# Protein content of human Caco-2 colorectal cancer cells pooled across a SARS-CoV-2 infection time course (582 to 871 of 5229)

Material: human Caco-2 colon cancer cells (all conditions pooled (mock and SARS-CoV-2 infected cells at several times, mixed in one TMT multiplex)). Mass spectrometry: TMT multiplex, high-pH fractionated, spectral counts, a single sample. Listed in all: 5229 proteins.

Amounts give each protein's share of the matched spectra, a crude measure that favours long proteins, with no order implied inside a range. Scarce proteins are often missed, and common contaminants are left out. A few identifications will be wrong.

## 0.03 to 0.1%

| gene name | protein id | name |
| --- | --- | --- |
| ABCD3 | P28288 | ATP-binding cassette sub-family D member 3 |
| ACADM | P11310 | Medium-chain specific acyl-CoA dehydrogenase, mitochondrial |
| ACAT2 | Q9BWD1 | Acetyl-CoA acetyltransferase, cytosolic |
| ACIN1 | Q9UKV3 | Apoptotic chromatin condensation inducer in the nucleus |
| ACSF2 | Q96CM8 | Medium-chain acyl-CoA ligase ACSF2, mitochondrial |
| ACSL3 | O95573 | Fatty acid CoA ligase Acsl3 |
| ACSL4 | O60488 | Long-chain-fatty-acid--CoA ligase 4 |
| ACSL5 | Q9ULC5 | Long-chain-fatty-acid--CoA ligase 5 |
| ACTR1A | P61163 | Alpha-centractin |
| ADK | P55263 | Adenosine kinase |
| AFDN | P55196 | Afadin |
| AGPS | O00116 | Alkyldihydroxyacetonephosphate synthase, peroxisomal |
| AIFM1 | O95831 | Apoptosis-inducing factor 1, mitochondrial |
| AKAP9 | Q99996 | A-kinase anchor protein 9 |
| ALDH6A1 | Q02252 | Methylmalonate-semialdehyde/malonate-semialdehyde dehydrogenase [acylating], mitochondrial |
| ALDOC | P09972 | Fructose-bisphosphate aldolase C |
| ANK3 | Q12955 | Ankyrin-3 |
| ANP32A | P39687 | Acidic leucine-rich nuclear phosphoprotein 32 family member A |
| ANXA13 | P27216 | Annexin A13 |
| ANXA7 | P20073 | Annexin A7 |
| AP1G1 | O43747 | AP-1 complex subunit gamma-1 |
| AP3B1 | O00203 | AP-3 complex subunit beta-1 |
| AP3D1 | O14617 | AP-3 complex subunit delta-1 |
| API5 | Q9BZZ5 | Apoptosis inhibitor 5 |
| ARHGDIA | P52565 | Rho GDP-dissociation inhibitor 1 |
| ASPH | Q12797 | Aspartyl/asparaginyl beta-hydroxylase |
| ATP5F1C | P36542 | ATP synthase F(1) complex subunit gamma, mitochondrial |
| ATP5PB | P24539 | ATP synthase peripheral stalk subunit b, mitochondrial |
| ATP6V1B2 | P21281 | V-type proton ATPase subunit B, brain isoform |
| BASP1 | P80723 | Brain acid soluble protein 1 |
| BAZ1B | Q9UIG0 | Tyrosine-protein kinase BAZ1B |
| BCLAF1 | Q9NYF8 | Bcl-2-associated transcription factor 1 |
| BIN1 | O00499 | Myc box-dependent-interacting protein 1 |
| CBR1 | P16152 | Carbonyl reductase [NADPH] 1 |
| CCAR2 | Q8N163 | Cell cycle and apoptosis regulator protein 2 |
| CCDC6 | Q16204 | Coiled-coil domain-containing protein 6 |
| CD2AP | Q9Y5K6 | CD2-associated protein |
| CDK1 | P06493 | Cyclin-dependent kinase 1 |
| CHMP4B | Q9H444 | Charged multivesicular body protein 4b |
| CLINT1 | Q14677 | Clathrin interactor 1 |
| CLUH | O75153 | Clustered mitochondria protein homolog |
| CNN2 | Q99439 | Calponin-2 |
| CNOT1 | A5YKK6 | CCR4-NOT transcription complex subunit 1 |
| COBLL1 | Q53SF7 | Cordon-bleu protein-like 1 |
| COMT | P21964 | Catechol O-methyltransferase |
| COPS4 | Q9BT78 | COP9 signalosome complex subunit 4 |
| CORO1B | Q9BR76 | Coronin-1B |
| CORO1C | Q9ULV4 | Coronin-1C |
| COX4I1 | P13073 | Cytochrome c oxidase subunit 4 isoform 1, mitochondrial |
| CPD | O75976 | Carboxypeptidase D |
| CRYZ | Q08257 | Quinone oxidoreductase |
| CTPS1 | P17812 | CTP synthase 1 |
| CTSB | P07858 | Cathepsin B |
| CUL4B | Q13620 | Cullin-4B |
| CYFIP1 | Q7L576 | Cytoplasmic FMR1-interacting protein 1 |
| DCTN2 | Q13561 | Dynactin subunit 2 |
| DDOST | P39656 | Dolichyl-diphosphooligosaccharide--protein glycosyltransferase 48 kDa subunit |
| DDX23 | Q9BUQ8 | Probable ATP-dependent RNA helicase DDX23 |
| DDX27 | Q96GQ7 | Probable ATP-dependent RNA helicase DDX27 |
| DECR1 | Q16698 | 2,4-dienoyl-CoA reductase [(3E)-enoyl-CoA-producing], mitochondrial |
| DNAJB1 | P25685 | DnaJ homolog subfamily B member 1 |
| DNM1L | O00429 | Dynamin-1-like protein |
| DRG1 | Q9Y295 | Developmentally-regulated GTP-binding protein 1 |
| DSG2 | Q14126 | Desmoglein-2 |
| EIF2A | Q9BY44 | Eukaryotic translation initiation factor 2A |
| EIF3E | P60228 | Eukaryotic translation initiation factor 3 subunit E |
| EIF3I | Q13347 | Eukaryotic translation initiation factor 3 subunit I |
| EIF3L | Q9Y262 | Eukaryotic translation initiation factor 3 subunit L |
| EIF4A3 | P38919 | Eukaryotic initiation factor 4A-III |
| EIF4H | Q15056 | Eukaryotic translation initiation factor 4H |
| EPHX1 | P07099 | Epoxide hydrolase 1 |
| ERAP1 | Q9NZ08 | Endoplasmic reticulum aminopeptidase 1 |
| ESYT1 | Q9BSJ8 | Extended synaptotagmin-1 |
| FDPS | P14324 | Farnesyl pyrophosphate synthase |
| FEN1 | P39748 | Flap endonuclease 1 |
| FN1 | P02751 | Fibronectin |
| GAK | O14976 | Cyclin-G-associated kinase |
| GBF1 | Q92538 | Golgi-specific brefeldin A-resistance guanine nucleotide exchange factor 1 |
| GEMIN5 | Q8TEQ6 | Gem-associated protein 5 |
| GFM1 | Q96RP9 | Elongation factor G, mitochondrial |
| GLOD4 | Q9HC38 | Glyoxalase domain-containing protein 4 |
| GNPDA1 | P46926 | Glucosamine-6-phosphate deaminase 1 |
| GOT1 | P17174 | Aspartate aminotransferase, cytoplasmic |
| GSTM3 | P21266 | Glutathione S-transferase Mu 3 |
| GTPBP4 | Q9BZE4 | GTP-binding protein 4 |
| HADH | Q16836 | Hydroxyacyl-coenzyme A dehydrogenase, mitochondrial |
| HCFC1 | P51610 | Host cell factor 1 |
| HEXB | P07686 | Beta-hexosaminidase subunit beta |
| HIBCH | Q6NVY1 | 3-hydroxyisobutyryl-CoA hydrolase, mitochondrial |
| HK2 | P52789 | Hexokinase-2 |
| HKDC1 | Q2TB90 | Hexokinase HKDC1 |
| HNRNPDL | O14979 | Heterogeneous nuclear ribonucleoprotein D-like |
| HNRNPUL1 | Q9BUJ2 | Heterogeneous nuclear ribonucleoprotein U-like protein 1 |
| HSDL2 | Q6YN16 | Hydroxysteroid dehydrogenase-like protein 2 |
| HTT | P42858 | Huntingtin |
| IPO7 | O95373 | Importin-7 |
| IPO9 | Q96P70 | Importin-9 |
| ITGAV | P06756 | Integrin alpha-V |
| JPT2 | Q9H910 | Jupiter microtubule associated homolog 2 |
| KHDRBS1 | Q07666 | KH domain-containing, RNA-binding, signal transduction-associated protein 1 |
| KLC4 | Q9NSK0 | Kinesin light chain 4 |
| LACTB2 | Q53H82 | Endoribonuclease LACTB2 |
| LAMA5 | O15230 | Laminin subunit alpha-5 |
| LGALS1 | P09382 | Galectin-1 |
| LMAN2 | Q12907 | Vesicular integral-membrane protein VIP36 |
| LRRC47 | Q8N1G4 | Leucine-rich repeat-containing protein 47 |
| LUC7L2 | Q9Y383 | Putative RNA-binding protein Luc7-like 2 |
| MAP1B | P46821 | Microtubule-associated protein 1B |
| MAPK1 | P28482 | Mitogen-activated protein kinase 1 |
| MAPRE1 | Q15691 | Microtubule-associated protein RP/EB family member 1 |
| MARCKS | P29966 | Myristoylated alanine-rich C-kinase substrate |
| MAT2A | P31153 | S-adenosylmethionine synthase isoform type-2 |
| MCCC2 | Q9HCC0 | Methylcrotonoyl-CoA carboxylase beta chain, mitochondrial |
| MIF | P14174 | Macrophage migration inhibitory factor |
| MOGS | Q13724 | Mannosyl-oligosaccharide glucosidase |
| MOV10 | Q9HCE1 | Helicase MOV-10 |
| MRE11 | P49959 | Double-strand break repair protein MRE11 |
| MSH6 | P52701 | DNA mismatch repair protein Msh6 |
| MTREX | P42285 | Exosome RNA helicase MTR4 |
| MYBBP1A | Q9BQG0 | Myb-binding protein 1A |
| MYO1C | O00159 | Unconventional myosin-Ic |
| MYO1E | Q12965 | Unconventional myosin-Ie |
| NARS1 | O43776 | Asparagine--tRNA ligase, cytoplasmic |
| NAT10 | Q9H0A0 | RNA cytidine acetyltransferase |
| NCKAP1 | Q9Y2A7 | Nck-associated protein 1 |
| NDUFS1 | P28331 | NADH-ubiquinone oxidoreductase 75 kDa subunit, mitochondrial |
| NEDD4 | P46934 | E3 ubiquitin-protein ligase NEDD4 |
| NIBAN2 | Q96TA1 | Protein Niban 2 |
| NOMO1 | Q15155 | BOS complex subunit NOMO1 |
| NOP2 | P46087 | 28S rRNA (cytosine(4447)-C(5))-methyltransferase |
| NUP155 | O75694 | Nuclear pore complex protein Nup155 |
| NUP210 | Q8TEM1 | Nuclear pore membrane glycoprotein 210 |
| NUP214 | P35658 | Nuclear pore complex protein Nup214 |
| OPA1 | O60313 | Dynamin-like GTPase OPA1, mitochondrial |
| OSBP | P22059 | Oxysterol-binding protein 1 |
| PDXDC1 | Q6P996 | Pyridoxal-dependent decarboxylase domain-containing protein 1 |
| PEBP1 | P30086 | Phosphatidylethanolamine-binding protein 1 |
| PGM3 | O95394 | Phosphoacetylglucosamine mutase |
| PITRM1 | Q5JRX3 | Presequence protease, mitochondrial |
| PLCB3 | Q01970 | 1-phosphatidylinositol 4,5-bisphosphate phosphodiesterase beta-3 |
| PLS1 | Q14651 | Plastin-1 |
| PMPCA | Q10713 | Mitochondrial-processing peptidase subunit alpha |
| PPM1G | O15355 | Protein phosphatase 1G |
| PPP1CA | P62136 | Serine/threonine-protein phosphatase PP1-alpha catalytic subunit |
| PPP1R12A | O14974 | Protein phosphatase 1 regulatory subunit 12A |
| PPP6R3 | Q5H9R7 | Serine/threonine-protein phosphatase 6 regulatory subunit 3 |
| PRDX5 | P30044 | Peroxiredoxin-5, mitochondrial |
| PRRC2C | Q9Y520 | Protein PRRC2C |
| PSMA3 | P25788 | Proteasome subunit alpha type-3 |
| PSMA6 | P60900 | Proteasome subunit alpha type-6 |
| PSMB5 | P28074 | Proteasome subunit beta type-5 |
| PSMC4 | P43686 | 26S proteasome regulatory subunit 6B |
| QPRT | Q15274 | Nicotinate-nucleotide pyrophosphorylase [carboxylating] |
| RAB5C | P51148 | Ras-related protein Rab-5C |
| RALY | Q9UKM9 | RNA-binding protein Raly |
| RAN | P62826 | GTP-binding nuclear protein Ran |
| RANBP1 | P43487 | Ran-specific GTPase-activating protein |
| RBBP7 | Q16576 | Histone-binding protein RBBP7 |
| RBM14 | Q96PK6 | RNA-binding protein 14 |
| RBM39 | Q14498 | RNA-binding protein 39 |
| RCN2 | Q14257 | Reticulocalbin-2 |
| RNH1 | P13489 | Ribonuclease inhibitor |
| RO60 | P10155 | RNA-binding protein RO60 |
| RPA1 | P27694 | Replication protein A 70 kDa DNA-binding subunit |
| RPL10 | P27635 | Large ribosomal subunit protein uL16 |
| RPL12 | P30050 | Large ribosomal subunit protein uL11 |
| RPL15 | P61313 | Large ribosomal subunit protein eL15 |
| RPL18A | Q02543 | Large ribosomal subunit protein eL20 |
| RPL19 | P84098 | Large ribosomal subunit protein eL19 |
| RPL21 | P46778 | Large ribosomal subunit protein eL21 |
| RPL23 | P62829 | Large ribosomal subunit protein uL14 |
| RPL32 | P62910 | Large ribosomal subunit protein eL32 |
| RPL35A | P18077 | Large ribosomal subunit protein eL33 |
| RPL9 | P32969 | Large ribosomal subunit protein uL6 |
| RPS12 | P25398 | Small ribosomal subunit protein eS12 |
| RPS15A | P62244 | Small ribosomal subunit protein uS8 |
| RPS18 | P62269 | Small ribosomal subunit protein uS13 |
| RPS7 | P62081 | Small ribosomal subunit protein eS7 |
| RRP12 | Q5JTH9 | RRP12-like protein |
| RTN4 | Q9NQC3 | Reticulon-4 |
| RUVBL1 | Q9Y265 | RuvB-like 1 |
| SACM1L | Q9NTJ5 | Phosphatidylinositol-3-phosphatase SAC1 |
| SAE1 | Q9UBE0 | SUMO-activating enzyme subunit 1 |
| SEC23IP | Q9Y6Y8 | SEC23-interacting protein |
| SELENBP1 | Q13228 | Methanethiol oxidase |
| SERPINB6 | P35237 | Serpin B6 |
| SFN | P31947 | 14-3-3 protein sigma |
| SGPL1 | O95470 | Sphingosine-1-phosphate lyase 1 |
| SH3GL1 | Q99961 | Endophilin-A2 |
| SHTN1 | A0MZ66 | Shootin-1 |
| SI | P14410 | Sucrase-isomaltase, intestinal |
| SKIC3 | Q6PGP7 | Superkiller complex protein 3 |
| SLC25A13 | Q9UJS0 | Electrogenic aspartate/glutamate antiporter SLC25A13, mitochondrial |
| SLC25A24 | Q6NUK1 | Mitochondrial adenyl nucleotide antiporter SLC25A24 |
| SLC27A2 | O14975 | Long-chain fatty acid transport protein 2 |
| SLC2A1 | P11166 | Solute carrier family 2, facilitated glucose transporter member 1 |
| SLTM | Q9NWH9 | SAFB-like transcription modulator |
| SMARCA4 | P51532 | SWI/SNF-related matrix-associated actin-dependent regulator of chromatin subfamily A member 4 |
| SMU1 | Q2TAY7 | WD40 repeat-containing protein SMU1 |
| SNRNP70 | P08621 | U1 small nuclear ribonucleoprotein 70 kDa |
| SNRPD2 | P62316 | Small nuclear ribonucleoprotein Sm D2 |
| SOD1 | P00441 | Superoxide dismutase [Cu-Zn] |
| SON | P18583 | Protein SON |
| SORD | Q00796 | Sorbitol dehydrogenase |
| SRP68 | Q9UHB9 | Signal recognition particle subunit SRP68 |
| SRP72 | O76094 | Signal recognition particle subunit SRP72 |
| STMN1 | P16949 | Stathmin |
| STT3A | P46977 | Dolichyl-diphosphooligosaccharide--protein glycosyltransferase subunit STT3A |
| STXBP2 | Q15833 | Syntaxin-binding protein 2 |
| SUCLA2 | Q9P2R7 | Succinate--CoA ligase [ADP-forming] subunit beta, mitochondrial |
| SUCLG1 | P53597 | Succinate--CoA ligase [ADP/GDP-forming] subunit alpha, mitochondrial |
| SUGT1 | Q9Y2Z0 | Protein SGT1 homolog |
| SULT1A3 | P0DMM9 | Sulfotransferase 1A3 |
| SUPT6H | Q7KZ85 | Transcription elongation factor SPT6 |
| TACC2 | O95359 | Transforming acidic coiled-coil-containing protein 2 |
| TBCA | O75347 | Tubulin-specific chaperone A |
| TES | Q9UGI8 | Testin |
| TJP2 | Q9UDY2 | Tight junction protein 2 |
| TKFC | Q3LXA3 | Triokinase/FMN cyclase |
| TMOD3 | Q9NYL9 | Tropomodulin-3 |
| TNPO1 | Q92973 | Transportin-1 |
| TOP2B | Q02880 | DNA topoisomerase 2-beta |
| TPT1 | P13693 | Translationally-controlled tumor protein |
| TRIM25 | Q14258 | E3 ubiquitin/ISG15 ligase TRIM25 |
| TTLL12 | Q14166 | Tubulin--tyrosine ligase-like protein 12 |
| TUBB4B | P68371 | Tubulin beta-4B chain |
| TWF1 | Q12792 | Twinfilin-1 |
| TXN | P10599 | Thioredoxin |
| TXNDC5 | Q8NBS9 | Thioredoxin domain-containing protein 5 |
| TXNRD1 | Q16881 | Thioredoxin reductase 1, cytoplasmic |
| UCHL1 | P09936 | Ubiquitin carboxyl-terminal hydrolase isozyme L1 |
| USH1C | Q9Y6N9 | Harmonin |
| USP7 | Q93009 | Ubiquitin carboxyl-terminal hydrolase 7 |
| UTRN | P46939 | Utrophin |
| VPS13C | Q709C8 | Intermembrane lipid transfer protein VPS13C |
| XPNPEP1 | Q9NQW7 | Xaa-Pro aminopeptidase 1 |
| YBX1 | P67809 | Y-box-binding protein 1 |
| YWHAH | Q04917 | 14-3-3 protein eta |
| YWHAQ | P27348 | 14-3-3 protein theta |
| ZC3H15 | Q8WU90 | Zinc finger CCCH domain-containing protein 15 |

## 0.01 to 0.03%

| gene | accession | description |
| --- | --- | --- |
| ACOT1 | Q86TX2 | Acyl-coenzyme A thioesterase 1 |
| ASS1 | P00966 | Argininosuccinate synthase |
| ATP6V1C1 | P21283 | V-type proton ATPase subunit C 1 |
| CAPN2 | P17655 | Calpain-2 catalytic subunit |
| CAPRIN1 | Q14444 | Caprin-1 |
| CDC37 | Q16543 | Hsp90 co-chaperone Cdc37 |
| DLAT | P10515 | Dihydrolipoyllysine-residue acetyltransferase component of pyruvate dehydrogenase complex, mitochondrial |
| DNAJC7 | Q99615 | DnaJ homolog subfamily C member 7 |
| DYNC1I2 | Q13409 | Cytoplasmic dynein 1 intermediate chain 2 |
| DYNC1LI2 | O43237 | Cytoplasmic dynein 1 light intermediate chain 2 |
| ECPAS | Q5VYK3 | Proteasome adapter and scaffold protein ECM29 |
| EDC4 | Q6P2E9 | Enhancer of mRNA-decapping protein 4 |
| EGFR | P00533 | Epidermal growth factor receptor |
| EIF3G | O75821 | Eukaryotic translation initiation factor 3 subunit G |
| ERO1A | Q96HE7 | ERO1-like protein alpha |
| ERP44 | Q9BS26 | Endoplasmic reticulum resident protein 44 |
| GCC2 | Q8IWJ2 | GRIP and coiled-coil domain-containing protein 2 |
| HINT1 | P49773 | Adenosine 5'-monophosphoramidase HINT1 |
| HSD17B10 | Q99714 | 3-hydroxyacyl-CoA dehydrogenase type-2 |
| MTDH | Q86UE4 | Protein LYRIC |
| MUC13 | Q9H3R2 | Mucin-13 |
| NAPA | P54920 | Alpha-soluble NSF attachment protein |
| NUP205 | Q92621 | Nuclear pore complex protein Nup205 |
| PAPSS2 | O95340 | Bifunctional 3'-phosphoadenosine 5'-phosphosulfate synthase 2 |
| PFAS | O15067 | Phosphoribosylformylglycinamidine synthase |
| PGRMC1 | O00264 | Membrane-associated progesterone receptor component 1 |
| PKP3 | Q9Y446 | Plakophilin-3 |
| PLOD3 | O60568 | Multifunctional procollagen lysine hydroxylase and glycosyltransferase LH3 |
| PPP2CB | P62714 | Serine/threonine-protein phosphatase 2A catalytic subunit beta isoform |
| PRDX3 | P30048 | Thioredoxin-dependent peroxide reductase, mitochondrial |
| PRKAR1A | P10644 | cAMP-dependent protein kinase type I-alpha regulatory subunit |
| PSMB7 | Q99436 | Proteasome subunit beta type-7 |
| PSMD7 | P51665 | 26S proteasome non-ATPase regulatory subunit 7 |
| PTPN1 | P18031 | Tyrosine-protein phosphatase non-receptor type 1 |
| RAB14 | P61106 | Ras-related protein Rab-14 |
| RCC2 | Q9P258 | Protein RCC2 |
| RPL18 | Q07020 | Large ribosomal subunit protein eL18 |
| RPL23A | P62750 | Large ribosomal subunit protein uL23 |
| RPS13 | P62277 | Small ribosomal subunit protein uS15 |
| RSL1D1 | O76021 | Ribosomal L1 domain-containing protein 1 |
| SEC16A | O15027 | Protein transport protein Sec16A |
| SFXN1 | Q9H9B4 | Sideroflexin-1 |
| SHMT1 | P34896 | Serine hydroxymethyltransferase, cytosolic |
| SKP1 | P63208 | S-phase kinase-associated protein 1 |
| SRP54 | P61011 | Signal recognition particle subunit SRP54 |
| STAU1 | O95793 | Double-stranded RNA-binding protein Staufen homolog 1 |
| TAGLN | Q01995 | Transgelin |
| TM9SF3 | Q9HD45 | Transmembrane 9 superfamily member 3 |
| U2SURP | O15042 | U2 snRNP-associated SURP motif-containing protein |
| UBE4A | Q14139 | Ubiquitin conjugation factor E4 A |